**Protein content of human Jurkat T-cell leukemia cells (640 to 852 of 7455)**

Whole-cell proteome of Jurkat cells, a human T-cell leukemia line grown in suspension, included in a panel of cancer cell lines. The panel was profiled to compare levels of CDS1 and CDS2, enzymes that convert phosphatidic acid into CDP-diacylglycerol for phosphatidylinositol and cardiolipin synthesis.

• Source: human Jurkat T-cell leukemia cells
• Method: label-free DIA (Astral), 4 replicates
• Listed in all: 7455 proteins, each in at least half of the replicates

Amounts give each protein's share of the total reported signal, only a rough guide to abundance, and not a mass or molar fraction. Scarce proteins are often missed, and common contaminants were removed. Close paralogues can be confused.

gene,protein_name,share (%),detected_in
ADSL,Adenylosuccinate lyase,0.027,4/4
ATP5MG,"ATP synthase F(0) complex subunit g, mitochondrial",0.027,4/4
PSMF1,Proteasome inhibitor PI31 subunit,0.027,4/4
STOML2,"Stomatin-like protein 2, mitochondrial",0.027,4/4
PLEC,Plectin,0.027,4/4
RARS1,"Arginine--tRNA ligase, cytoplasmic",0.027,4/4
DHCR7,7-dehydrocholesterol reductase,0.027,4/4
DEK,Protein DEK,0.027,4/4
QARS1,Glutamine--tRNA ligase,0.027,4/4
PRPS1,Ribose-phosphate pyrophosphokinase 1,0.027,4/4
SNRPD1,Small nuclear ribonucleoprotein Sm D1,0.027,4/4
ACTR3,Actin-related protein 3,0.027,4/4
LYAR,Cell growth-regulating nucleolar protein,0.027,4/4
ACTN4,Alpha-actinin-4,0.026,4/4
SUCLG1,"Succinate--CoA ligase [ADP/GDP-forming] subunit alpha, mitochondrial",0.026,4/4
ACP1,Low molecular weight phosphotyrosine protein phosphatase,0.026,4/4
SF3A1,Splicing factor 3A subunit 1,0.026,4/4
SNU13,NHP2-like protein 1,0.026,4/4
PRKDC,DNA-dependent protein kinase catalytic subunit,0.026,4/4
TOMM40,Mitochondrial import receptor subunit TOM40 homolog,0.026,4/4
LSM6,U6 snRNA-associated Sm-like protein LSm6,0.026,4/4
ECHS1,"Enoyl-CoA hydratase, mitochondrial",0.026,4/4
RPL37A,Large ribosomal subunit protein eL43,0.026,4/4
TBRG4,FAST kinase domain-containing protein 4,0.026,4/4
VBP1,Prefoldin subunit 3,0.026,4/4
SNRNP200,U5 small nuclear ribonucleoprotein 200 kDa helicase,0.026,4/4
PSMD13,26S proteasome non-ATPase regulatory subunit 13,0.026,4/4
STRBP,Spermatid perinuclear RNA-binding protein,0.026,4/4
COPB2,Coatomer subunit beta',0.026,4/4
DNPH1,5-hydroxymethyl-dUMP N-hydrolase,0.026,4/4
VARS1,Valine--tRNA ligase,0.026,4/4
PTPN6,Tyrosine-protein phosphatase non-receptor type 6,0.025,4/4
VPS29,Vacuolar protein sorting-associated protein 29,0.025,4/4
MYDGF,Myeloid-derived growth factor,0.025,4/4
CBX5,Chromobox protein homolog 5,0.025,4/4
RAD23B,UV excision repair protein RAD23 homolog B,0.025,4/4
DTYMK,Thymidylate kinase,0.025,4/4
GRK2,Beta-adrenergic receptor kinase 1,0.025,4/4
FAM50A,Protein FAM50A,0.025,4/4
RAB1A,Ras-related protein Rab-1A,0.025,4/4
NHERF1,Na(+)/H(+) exchange regulatory cofactor NHE-RF1,0.025,4/4
RBM3,RNA-binding protein 3,0.025,4/4
PSMB9,Proteasome subunit beta type-9,0.025,4/4
FBLL1,RNA 2'-O-methyltransferase FBLL1,0.025,3/4
CDV3,Protein CDV3 homolog,0.025,4/4
EWSR1,RNA-binding protein EWS,0.025,4/4
CDC42,Cell division control protein 42 homolog,0.025,4/4
VTA1,Vacuolar protein sorting-associated protein VTA1 homolog,0.025,4/4
VRK1,Serine/threonine-protein kinase VRK1,0.025,4/4
DDX39B,Spliceosome RNA helicase DDX39B,0.025,4/4
PCMT1,Protein-L-isoaspartate(D-aspartate) O-methyltransferase,0.025,4/4
ANXA7,Annexin A7,0.025,4/4
DKC1,H/ACA ribonucleoprotein complex subunit DKC1,0.025,4/4
ARCN1,Coatomer subunit delta,0.024,4/4
PAK2,Serine/threonine-protein kinase PAK 2,0.024,4/4
TMED10,Transmembrane emp24 domain-containing protein 10,0.024,4/4
KHSRP,Far upstream element-binding protein 2,0.024,4/4
ENO3,Beta-enolase,0.024,4/4
RAB8A,Ras-related protein Rab-8A,0.024,4/4
TWF2,Twinfilin-2,0.024,4/4
TUBB6,Tubulin beta-6 chain,0.024,4/4
DNAJB1,DnaJ homolog subfamily B member 1,0.024,4/4
NUP93,Nuclear pore complex protein Nup93,0.024,4/4
UBE2V1,Ubiquitin-conjugating enzyme E2 variant 1,0.024,4/4
SDHB,"Succinate dehydrogenase [ubiquinone] iron-sulfur subunit, mitochondrial",0.024,4/4
RANGAP1,Ran GTPase-activating protein 1,0.024,4/4
RRP12,RRP12-like protein,0.024,4/4
ZNF207,BUB3-interacting and GLEBS motif-containing protein ZNF207,0.024,4/4
NSUN5,28S rRNA (cytosine-C(5))-methyltransferase,0.024,4/4
JPT1,Jupiter microtubule associated homolog 1,0.024,4/4
PSMC3,26S proteasome regulatory subunit 6A,0.024,4/4
IDH3A,"Isocitrate dehydrogenase [NAD] subunit alpha, mitochondrial",0.024,4/4
NIP7,60S ribosome subunit biogenesis protein NIP7 homolog,0.024,4/4
TERF2IP,Telomeric repeat-binding factor 2-interacting protein 1,0.024,4/4
TOP2A,DNA topoisomerase 2-alpha,0.024,4/4
AHCYL1/AHCYL2,S-adenosylhomocysteine hydrolase-like protein 1,0.024,4/4
SMC4,Structural maintenance of chromosomes protein 4,0.024,4/4
BPNT1,"3'(2'),5'-bisphosphate nucleotidase 1",0.024,4/4
C9orf78,Splicing factor C9orf78,0.024,4/4
LSM4,U6 snRNA-associated Sm-like protein LSm4,0.023,4/4
OLA1,Obg-like ATPase 1,0.023,4/4
GFPT1,Glutamine--fructose-6-phosphate aminotransferase [isomerizing] 1,0.023,4/4
SLC25A6,ADP/ATP translocase 3,0.023,4/4
PDCD6IP,Programmed cell death 6-interacting protein,0.023,4/4
HSD17B4,Peroxisomal multifunctional enzyme type 2,0.023,4/4
WARS1,"Tryptophan--tRNA ligase, cytoplasmic",0.023,4/4
CHMP5,Charged multivesicular body protein 5,0.023,4/4
TTC1,Tetratricopeptide repeat protein 1,0.023,4/4
NANS,N-acetylneuraminate-9-phosphate synthase,0.023,4/4
SNRNP40,U5 small nuclear ribonucleoprotein 40 kDa protein,0.023,4/4
EIF5B,Eukaryotic translation initiation factor 5B,0.023,4/4
FADS2,Acyl-CoA 6-desaturase,0.023,4/4
GSR,"Glutathione reductase, mitochondrial",0.023,4/4
PDAP1,28 kDa heat- and acid-stable phosphoprotein,0.023,4/4
FKBP2,Peptidyl-prolyl cis-trans isomerase FKBP2,0.023,4/4
WDR12,Ribosome biogenesis protein WDR12,0.023,4/4
CORO1C,Coronin-1C,0.023,4/4
HDAC2,Histone deacetylase 2,0.023,4/4
EIF5,Eukaryotic translation initiation factor 5,0.023,4/4
SH3GL2,Endophilin-A1,0.023,4/4
HTATSF1,17S U2 SnRNP complex component HTATSF1,0.023,4/4
SRSF9,Serine/arginine-rich splicing factor 9,0.023,4/4
HAT1,Histone acetyltransferase type B catalytic subunit,0.023,4/4
SMAP,Small acidic protein,0.023,4/4
COPB1,Coatomer subunit beta,0.023,4/4
SH2D1A,SH2 domain-containing protein 1A,0.023,4/4
SLC16A1,Monocarboxylate transporter 1,0.023,4/4
CSDE1,Cold shock domain-containing protein E1,0.023,4/4
LONP1,"Lon protease homolog, mitochondrial",0.023,4/4
ERO1A,ERO1-like protein alpha,0.023,4/4
NSFL1C,NSFL1 cofactor p47,0.022,4/4
TMED2,Transmembrane emp24 domain-containing protein 2,0.022,4/4
MATR3,Matrin-3,0.022,4/4
CSNK2A3/CSNK2A1,Casein kinase II subunit alpha 3,0.022,4/4
TNPO1,Transportin-1,0.022,4/4
SEPTIN9,Septin-9,0.022,4/4
AIFM1,"Apoptosis-inducing factor 1, mitochondrial",0.022,4/4
MYO1G,Unconventional myosin-Ig,0.022,4/4
HADHB,"Trifunctional enzyme subunit beta, mitochondrial",0.022,4/4
POLR3A,DNA-directed RNA polymerase III subunit RPC1,0.022,4/4
RPIA,Ribose-5-phosphate isomerase,0.022,4/4
USP7,Ubiquitin carboxyl-terminal hydrolase 7,0.022,4/4
PRMT5,Protein arginine N-methyltransferase 5,0.022,4/4
BOP1,Ribosome biogenesis protein BOP1,0.022,4/4
EIF4E,Eukaryotic translation initiation factor 4E,0.022,4/4
DNAJC11,DnaJ homolog subfamily C member 11,0.022,4/4
DOCK2,Dedicator of cytokinesis protein 2,0.022,4/4
EIF6,Eukaryotic translation initiation factor 6,0.022,4/4
TPD52L2,Tumor protein D54,0.022,4/4
RAB21,Ras-related protein Rab-21,0.022,4/4
CCDC86,Coiled-coil domain-containing protein 86,0.022,4/4
TARDBP,TAR DNA-binding protein 43,0.022,4/4
RBM4B/RBM4,RNA-binding protein 4B,0.022,4/4
CAPZA2,F-actin-capping protein subunit alpha-2,0.022,4/4
ISG15,Ubiquitin-like protein ISG15,0.022,4/4
SEPTIN6,Septin-6,0.022,4/4
ELOC,Elongin-C,0.022,4/4
PPID,Peptidyl-prolyl cis-trans isomerase D,0.022,4/4
HMGB3,High mobility group protein B3,0.022,4/4
LETM1,Mitochondrial proton/calcium exchanger protein,0.021,4/4
GTPBP4,GTP-binding protein 4,0.021,4/4
SURF4,Surfeit locus protein 4,0.021,4/4
NAT10,RNA cytidine acetyltransferase,0.021,4/4
SF3A2,Splicing factor 3A subunit 2,0.021,4/4
IDH1,Isocitrate dehydrogenase [NADP] cytoplasmic,0.021,4/4
AIMP2,Aminoacyl tRNA synthase complex-interacting multifunctional protein 2,0.021,4/4
PTBP2,Polypyrimidine tract-binding protein 2,0.021,4/4
CHMP1B,Charged multivesicular body protein 1b,0.021,4/4
GOT1,"Aspartate aminotransferase, cytoplasmic",0.021,4/4
SRRM2,Serine/arginine repetitive matrix protein 2,0.021,4/4
ATP6V1A,V-type proton ATPase catalytic subunit A,0.021,4/4
PIN1,Peptidyl-prolyl cis-trans isomerase NIMA-interacting 1,0.021,4/4
RFC3,Replication factor C subunit 3,0.021,4/4
PPIL1,Peptidyl-prolyl cis-trans isomerase-like 1,0.021,4/4
LTA4H,Leukotriene A-4 hydrolase,0.021,4/4
CCAR2,Cell cycle and apoptosis regulator protein 2,0.021,4/4
PPP1CA,Serine/threonine-protein phosphatase PP1-alpha catalytic subunit,0.021,4/4
LARS1,"Leucine--tRNA ligase, cytoplasmic",0.021,4/4
SCP2,Sterol carrier protein 2,0.021,4/4
LSM8,U6 snRNA-associated Sm-like protein LSm8,0.021,4/4
PRPF3,U4/U6 small nuclear ribonucleoprotein Prp3,0.021,4/4
TMA7,Translation machinery-associated protein 7,0.021,4/4
ATP5PD,"ATP synthase peripheral stalk subunit d, mitochondrial",0.02,4/4
PGM2,Phosphopentomutase,0.02,4/4
ZAP70,Tyrosine-protein kinase ZAP-70,0.02,4/4
EIF4G2,Eukaryotic translation initiation factor 4 gamma 2,0.02,4/4
NOP58,Nucleolar protein 58,0.02,4/4
MTHFD2,"Bifunctional methylenetetrahydrofolate dehydrogenase/cyclohydrolase, mitochondrial",0.02,4/4
GRAP2,GRB2-related adapter protein 2,0.02,4/4
PCNP,PEST proteolytic signal-containing nuclear protein,0.02,4/4
BCL2L2/PABPN1,Bcl-2-like protein 2,0.02,4/4
SEC13,Protein SEC13 homolog,0.02,4/4
PABPC4,Polyadenylate-binding protein 4,0.02,4/4
MTCH2,Mitochondrial carrier homolog 2,0.02,4/4
PMPCB,Mitochondrial-processing peptidase subunit beta,0.02,4/4
ETFB,Electron transfer flavoprotein subunit beta,0.02,4/4
SAR1A,Small COPII coat GTPase SAR1A,0.02,4/4
H3-3A,Histone H3.3,0.02,2/4
DSTN,Destrin,0.02,4/4
ALDH18A1,Delta-1-pyrroline-5-carboxylate synthase,0.02,4/4
NAA15,"N-alpha-acetyltransferase 15, NatA auxiliary subunit",0.02,4/4
ENOPH1,Enolase-phosphatase E1,0.02,4/4
SMC2,Structural maintenance of chromosomes protein 2,0.02,4/4
ACTL6A,Actin-like protein 6A,0.02,4/4
VPS35,Vacuolar protein sorting-associated protein 35,0.02,4/4
ATP2A2,Sarcoplasmic/endoplasmic reticulum calcium ATPase 2,0.02,4/4
GSS,Glutathione synthetase,0.02,4/4
SLC25A11,Mitochondrial 2-oxoglutarate/malate carrier protein,0.02,4/4
CZIB,CXXC motif containing zinc binding protein,0.02,4/4
CHMP4B,Charged multivesicular body protein 4b,0.02,4/4
DDX6,Probable ATP-dependent RNA helicase DDX6,0.02,4/4
MAP2K1,Dual specificity mitogen-activated protein kinase kinase 1,0.02,4/4
NAA50,N-alpha-acetyltransferase 50,0.02,4/4
SRRT,Serrate RNA effector molecule homolog,0.02,4/4
LAMP1,Lysosome-associated membrane glycoprotein 1,0.02,4/4
SUGT1,Protein SGT1 homolog,0.02,4/4
UPF1,Regulator of nonsense transcripts 1,0.02,4/4
VAT1,Synaptic vesicle membrane protein VAT-1 homolog,0.02,4/4
BRIX1,Ribosome biogenesis protein BRX1 homolog,0.02,4/4
METAP1,Methionine aminopeptidase 1,0.02,4/4
ATL3,Atlastin-3,0.02,4/4
ELOVL5,Very long chain fatty acid elongase 5,0.02,3/4
GNPDA1,Glucosamine-6-phosphate deaminase 1,0.02,4/4
TCOF1,Treacle protein,0.02,4/4
EEF1E1,Eukaryotic translation elongation factor 1 epsilon-1,0.02,4/4
TIMM44,Mitochondrial import inner membrane translocase subunit TIM44,0.02,4/4
ELOB,Elongin-B,0.019,4/4
TOP2B,DNA topoisomerase 2-beta,0.019,4/4
UBE2V2,Ubiquitin-conjugating enzyme E2 variant 2,0.019,4/4
TFG,Protein TFG,0.019,4/4
YBX3,Y-box-binding protein 3,0.019,4/4
DNAJC9,DnaJ homolog subfamily C member 9,0.019,4/4
CHLSN,Protein cholesin,0.019,4/4